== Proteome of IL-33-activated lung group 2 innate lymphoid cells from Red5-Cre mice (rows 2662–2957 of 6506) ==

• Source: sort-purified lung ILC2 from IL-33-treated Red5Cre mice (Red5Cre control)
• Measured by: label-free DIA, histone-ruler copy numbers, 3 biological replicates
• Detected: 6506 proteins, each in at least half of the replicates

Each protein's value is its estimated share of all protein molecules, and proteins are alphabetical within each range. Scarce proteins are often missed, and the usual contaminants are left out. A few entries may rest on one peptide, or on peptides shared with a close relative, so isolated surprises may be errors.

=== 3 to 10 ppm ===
• Aacs Acetoacetyl-CoA synthetase
• Abcd1 ATP-binding cassette sub-family D member 1
• Abr Active breakpoint cluster region-related protein
• Acbd3 Golgi resident protein GCP60
• Aco1 Cytoplasmic aconitate hydratase
• Acss1 Acetyl-coenzyme A synthetase 2-like, mitochondrial
• Ago1 Protein argonaute-1
• Agpat3 1-acyl-sn-glycerol-3-phosphate acyltransferase gamma
• Alg2 Alpha-1,3/1,6-mannosyltransferase ALG2
• Ankfy1 Rabankyrin-5
• Arhgap17 Rho GTPase-activating protein 17
• Arhgap4 Rho GTPase-activating protein 4
• Arl6ip6 ADP-ribosylation factor-like protein 6-interacting protein 6
• Armc1 Armadillo repeat-containing protein 1
• Asf1a Histone chaperone ASF1A
• Asf1b Histone chaperone ASF1B
• Aspscr1 Tether containing UBX domain for GLUT4
• Atg5 Autophagy protein 5
• Atp5f1e ATP synthase F(1) complex subunit epsilon, mitochondrial
• Atp6v0c V-type proton ATPase 16 kDa proteolipid subunit c
• Atp6v0d1 V-type proton ATPase subunit d 1
• Atp6v1f V-type proton ATPase subunit F
• Atrx Transcriptional regulator ATRX
• Basp1 Brain acid soluble protein 1
• Bcap29 B-cell receptor-associated protein 29
• Bcl10 B-cell lymphoma/leukemia 10
• Bcl11b B-cell lymphoma/leukemia 11B
• Bcl7b B-cell CLL/lymphoma 7 protein family member B
• Bpnt1 3'(2'),5'-bisphosphate nucleotidase 1
• Bri3bp BRI3-binding protein
• Cav1 Caveolin-1
• Ccdc69 Coiled-coil domain-containing protein 69
• Ccnk Cyclin-K
• Cdc16 Cell division cycle protein 16 homolog
• Cdk17 Cyclin-dependent kinase 17
• Cdk5rap3 CDK5 regulatory subunit-associated protein 3
• Cdk7 Cyclin-dependent kinase 7
• Celf1 CUGBP Elav-like family member 1
• Cep43 Centrosomal protein 43
• Chchd1 Small ribosomal subunit protein mS37
• Chchd4 Mitochondrial intermembrane space import and assembly protein 40
• Chp1 Calcineurin B homologous protein 1
• Ciao1 Probable cytosolic iron-sulfur protein assembly protein CIAO1
• Cisd3 CDGSH iron-sulfur domain-containing protein 3, mitochondrial
• Clcc1 Chloride channel CLIC-like protein 1
• Clpx ATP-dependent clpX-like chaperone, mitochondrial
• Cltb Clathrin light chain B
• Cnpy3 Protein canopy homolog 3
• Colgalt1 Procollagen galactosyltransferase 1
• Commd10 COMM domain-containing protein 10
• Commd4 COMM domain-containing protein 4
• Cpt2 Carnitine O-palmitoyltransferase 2, mitochondrial
• Csnk1d Casein kinase I isoform delta
• Cwf19l1 CWF19-like protein 1
• Cyb561d2 Transmembrane reductase CYB561D2
• Dars2 Aspartate--tRNA ligase, mitochondrial
• Dcaf8 DDB1- and CUL4-associated factor 8
• Dhcr7 7-dehydrocholesterol reductase
• Dhx16 DEAH (Asp-Glu-Ala-His) box polypeptide 16
• Dhx29 ATP-dependent RNA helicase DHX29
• Dhx38 DEAH (Asp-Glu-Ala-His) box polypeptide 38
• Dnajc1 DnaJ homolog subfamily C member 1
• Dnajc11 DnaJ homolog subfamily C member 11
• Dnttip1 Deoxynucleotidyltransferase terminal-interacting protein 1
• Eif2b5 Translation initiation factor eIF2B subunit epsilon
• Eif4ebp2 Eukaryotic translation initiation factor 4E-binding protein 2
• Emc10 ER membrane protein complex subunit 10
• Epb41 Protein 4.1
• Ergic1 Endoplasmic reticulum-Golgi intermediate compartment protein 1
• Ets1 Protein C-ets-1
• Etv6 Transcription factor ETV6
• Fam114a2 Protein FAM114A2
• Fam136a Protein FAM136A
• Fam3a Protein FAM3A
• Far1 Fatty acyl-CoA reductase 1
• Fdx2 Ferredoxin-2, mitochondrial
• Fech Ferrochelatase, mitochondrial
• Flad1 FAD synthase
• Fubp3 Far upstream element (FUSE)-binding protein 3
• Fyn Tyrosine-protein kinase Fyn
• Gabpb2 GA-binding protein subunit beta-2
• Gapvd1 GTPase-activating protein and VPS9 domain-containing protein 1
• Gbp6 Guanylate-binding protein 6
• Gcat 2-amino-3-ketobutyrate coenzyme A ligase, mitochondrial
• Gfer FAD-linked sulfhydryl oxidase ALR
• Ggh Gamma-glutamyl hydrolase
• Gimap5 GTPase IMAP family member 5
• Gins4 DNA replication complex GINS protein SLD5
• Golm1 Golgi membrane protein 1
• Gpkow G-patch domain and KOW motifs-containing protein
• Hars2 Histidine--tRNA ligase, mitochondrial
• Hbs1l HBS1-like protein
• Hdgfl2 Hepatoma-derived growth factor-related protein 2
• Heatr1 HEAT repeat-containing 1
• Helb DNA helicase B
• Hexa Beta-hexosaminidase subunit alpha
• Hsd11b1 11-beta-hydroxysteroid dehydrogenase 1
• Ighg/Ighg2a Ig gamma-2A chain C region, A allele
• Ikbkb Inhibitor of nuclear factor kappa-B kinase subunit beta
• Ilvbl 2-hydroxyacyl-CoA lyase 2
• Impdh1 Inosine-5'-monophosphate dehydrogenase 1
• Inpp4b Type II inositol 3,4-bisphosphate 4-phosphatase
• Inpp5b Type II inositol 1,4,5-trisphosphate 5-phosphatase
• Ints4 Integrator complex subunit 4
• Ints7 Integrator complex subunit 7
• Ints9 Integrator complex subunit 9
• Ipo4 Importin-4
• Irak4 Interleukin-1 receptor-associated kinase 4
• Isca2 Iron-sulfur cluster assembly 2 homolog, mitochondrial
• Iscu Iron-sulfur cluster assembly enzyme ISCU
• Itih2 Inter-alpha-trypsin inhibitor heavy chain H2
• Itsn2 Intersectin-2
• Ivd Isovaleryl-CoA dehydrogenase, mitochondrial
• Iws1 Protein IWS1 homolog
• Junb Transcription factor JunB
• Kbtbd11 Kelch repeat and BTB domain-containing protein 11
• Kif13b Kinesin family member 13B
• Kin DNA/RNA-binding protein KIN17
• Klc1 Kinesin light chain 1
• Klf13 Krueppel-like factor 13
• Kmt2b Histone-lysine N-methyltransferase 2B
• Kpna2 Importin subunit alpha-1
• Lactb2 Endoribonuclease LACTB2
• Lancl1 Glutathione S-transferase LANCL1
• Lmf2 Lipase maturation factor 2
• LRWD1 Leucine-rich repeat and WD repeat-containing protein 1
• Ly6a Lymphocyte antigen 6A-2/6E-1
• Lyn Tyrosine-protein kinase Lyn
• Macf1 Microtubule-actin cross-linking factor 1, isoforms 1/2/3/4
• Mapk9 Mitogen-activated protein kinase 9
• Mapre2 Microtubule-associated protein RP/EB family member 2
• Mboat7 Membrane-bound acylglycerophosphatidylinositol O-acyltransferase MBOAT7
• Mbp Myelin basic protein
• Mepce 7SK snRNA methylphosphate capping enzyme
• Mettl1 tRNA (guanine-N(7)-)-methyltransferase
• Mfap1a/Mfap1b Microfibrillar-associated protein 1A
• Mgst3 Glutathione S-transferase 3, mitochondrial
• Mms19 MMS19 nucleotide excision repair protein homolog
• Mpi Mannose-6-phosphate isomerase
• Mrpl1 Large ribosomal subunit protein uL1m
• Mrpl20 Large ribosomal subunit protein bL20m
• Mrpl27 Large ribosomal subunit protein bL27m
• Mrpl28 Large ribosomal subunit protein bL28m
• Mrpl38 Large ribosomal subunit protein mL38
• Mrpl47 Large ribosomal subunit protein uL29m
• Mrpl55 Large ribosomal subunit protein mL55
• Mrps16 Small ribosomal subunit protein bS16m
• Mrps2 Small ribosomal subunit protein uS2m
• Mrps21 Small ribosomal subunit protein bS21m
• Mrps33 Small ribosomal subunit protein mS33
• Myh14 Myosin-14
• Myl11 Myosin regulatory light chain 11
• Naa25 N-alpha-acetyltransferase 25, NatB auxiliary subunit
• Naa40 N-alpha-acetyltransferase 40
• Naga Alpha-N-acetylgalactosaminidase
• Nanp N-acylneuraminate-9-phosphatase
• Ncstn Nicastrin
• Ndufaf7 Protein arginine methyltransferase NDUFAF7, mitochondrial
• Nefl Neurofilament light polypeptide
• Nfs1 Cysteine desulfurase
• Nhlrc2 NHL repeat-containing protein 2
• Nle1 Notchless protein homolog 1
• Nob1 RNA-binding protein NOB1
• Nras GTPase NRas
• Nrf1 Nuclear respiratory factor 1
• Ntpcr Cancer-related nucleoside-triphosphatase homolog
• Nudcd1 NudC domain-containing protein 1
• Nvl Nuclear valosin-containing protein-like
• Oard1 ADP-ribose glycohydrolase OARD1
• Oga Protein O-GlcNAcase
• Ovca2 Esterase OVCA2
• Pals2 Protein PALS2
• Parp9 Protein mono-ADP-ribosyltransferase PARP9
• Paxbp1 PAX3- and PAX7-binding protein 1
• Pcyox1l Prenylcysteine oxidase 1-like
• Pdk3 [Pyruvate dehydrogenase (acetyl-transferring)] kinase isozyme 3, mitochondrial
• Pdlim5 PDZ and LIM domain protein 5
• Pex11b Peroxisomal membrane protein 11B
• Pfkm ATP-dependent 6-phosphofructokinase, muscle type
• Pgm3 Phosphoacetylglucosamine mutase
• Phf6 PHD finger protein 6
• Pip4k2b Phosphatidylinositol 5-phosphate 4-kinase type-2 beta
• Pithd1 PITH domain-containing protein 1
• Ppcs Phosphopantothenate--cysteine ligase
• Ppox Protoporphyrinogen oxidase
• Ppp1r2 Protein phosphatase inhibitor 2
• Ppp2r1b Serine/threonine-protein phosphatase 2A 65 kDa regulatory subunit A beta isoform
• Ppp2r5d Serine/threonine-protein phosphatase 2A 56 kDa regulatory subunit
• Ppp2r5e Serine/threonine-protein phosphatase 2A 56 kDa regulatory subunit epsilon isoform
• Ppt1 Palmitoyl-protein thioesterase 1
• Prkcd Protein kinase C delta type
• Prrc1 Protein PRRC1
• Prrc2c Protein PRRC2C
• Psmb5 Proteasome subunit beta type-5
• Ptgr2 Prostaglandin reductase 2
• Ptpn11 Tyrosine-protein phosphatase non-receptor type 11
• Pus7 Pseudouridylate synthase 7 homolog
• Pxn Paxillin
• Q80X32 UPF0461 protein C5orf24 homolog
• Rab22a Ras-related protein Rab-22A
• Rab9a Ras-related protein Rab-9A
• Rabep2 Rab GTPase-binding effector protein 2
• Rala Ras-related protein Ral-A
• Rasgrp2 RAS guanyl-releasing protein 2
• Rbm15 RNA-binding protein 15
• Rbm27 RNA-binding protein 27
• Rbm28 RNA-binding protein 28
• Rcor1 REST corepressor 1
• Rgs1 Regulator of G-protein signaling 1
• Ring1 E3 ubiquitin-protein ligase RING1
• Rnaset2a/Rnaset2b Ribonuclease T2-A
• Rnf114 E3 ubiquitin-protein ligase RNF114
• Rnf20 E3 ubiquitin-protein ligase BRE1A
• Rnf40 E3 ubiquitin-protein ligase BRE1B
• Rrp1 Ribosomal RNA processing protein 1 homolog A
• Rrp7a Ribosomal RNA-processing protein 7 homolog A
• Runx3 Runt-related transcription factor 3
• Saal1 Protein SAAL1
• Scaf4 SR-related and CTD-associated factor 4
• Scrib Protein scribble homolog
• Sec63 Translocation protein SEC63 homolog
• Shc1 SHC-transforming protein 1
• Sipa1 Signal-induced proliferation-associated protein 1
• Slc4a1ap Solute carrier family 4 (anion exchanger), member 1, adaptor protein
• Slc66a3 Solute carrier family 66 member 3
• Smim11 Small integral membrane protein 11
• Smim15 Small integral membrane protein 15
• Sorl1 Sortilin-related receptor
• Sqstm1 Sequestosome-1
• Srek1 Splicing regulatory glutamine/lysine-rich protein 1
• Stam2 Signal transducing adapter molecule 2
• Strbp Spermatid perinuclear RNA-binding protein
• Strip1 Striatin-interacting protein 1
• Sts Steryl-sulfatase
• Surf6 Surfeit locus protein 6
• Suz12 Polycomb protein Suz12
• Sypl1 Synaptophysin-like protein 1
• Taf10 Transcription initiation factor TFIID subunit 10
• Taf6 Transcription initiation factor TFIID subunit 6
• Taok3 Serine/threonine-protein kinase TAO3
• Tbc1d13 TBC1 domain family member 13
• Tbcd Tubulin-specific chaperone D
• Tbrg4 FAST kinase domain-containing protein 4
• Tex10 Testis-expressed protein 10
• Tgfb1 Transforming growth factor beta-1 proprotein
• Thap11 THAP domain-containing protein 11
• Thoc7 THO complex subunit 7 homolog
• Timm23 Mitochondrial import inner membrane translocase subunit Tim23
• Timm9 Mitochondrial import inner membrane translocase subunit Tim9
• Tm9sf4 Transmembrane 9 superfamily member 4
• Tmbim6 Bax inhibitor 1
• Tmem126a Transmembrane protein 126A
• Tnpo3 Transportin-3
• Tor1b Torsin-1B
• Tpm2 Tropomyosin beta chain
• Tpp1 Tripeptidyl-peptidase 1
• Traf1 TNF receptor-associated factor 1
• Traf3ip3 TRAF3-interacting JNK-activating modulator
• Trappc2l Trafficking protein particle complex subunit 2-like protein
• Trim25 E3 ubiquitin/ISG15 ligase TRIM25
• Trip12 E3 ubiquitin-protein ligase TRIP12
• Trmt2a tRNA (uracil-5-)-methyltransferase homolog A
• Trmt6 tRNA (adenine(58)-N(1))-methyltransferase non-catalytic subunit TRM6
• Tspan13 Tetraspanin-13
• Tsr1 Pre-rRNA-processing protein TSR1 homolog
• Tsr2 Pre-rRNA-processing protein TSR2 homolog
• Tuba8 Tubulin alpha-8 chain
• Txlna Alpha-taxilin
• Uba5 Ubiquitin-like modifier-activating enzyme 5
• Ubac2 Ubiquitin-associated domain-containing protein 2
• Ube2e2 Ubiquitin-conjugating enzyme E2 E2
• Ube2f NEDD8-conjugating enzyme UBE2F
• Ube2g1 Ubiquitin-conjugating enzyme E2 G1
• Ube2r2 Ubiquitin-conjugating enzyme E2 R2
• Ubfd1 Ubiquitin domain-containing protein UBFD1
• Ubqln2 Ubiquilin-2
• Ubxn4 UBX domain-containing protein 4
• Utp11 Probable U3 small nucleolar RNA-associated protein 11
• Utp14a U3 small nucleolar RNA-associated protein 14 homolog A
• Utp4 U3 small nucleolar RNA-associated protein 4 homolog
• Vamp7 Vesicle-associated membrane protein 7
• Vma22 Vacuolar ATPase assembly protein VMA22
• Vps35l VPS35 endosomal protein-sorting factor-like
• Vrk2 Serine/threonine-protein kinase VRK2
• Wapl Wings apart-like protein homolog
• Wdr3 WD repeat-containing protein 3
• Wdr37 WD repeat-containing protein 37
• Wdr4 tRNA (guanine-N(7)-)-methyltransferase non-catalytic subunit WDR4
• Wdr44 WD repeat-containing protein 44
• Wdr75 WD repeat-containing protein 75
• Wrnip1 ATPase WRNIP1
• Xab2 Pre-mRNA-splicing factor SYF1
• Xpot Exportin-T
• Yif1b Protein YIF1B
• Ypel5 Protein yippee-like 5
• Zbp1 Z-DNA-binding protein 1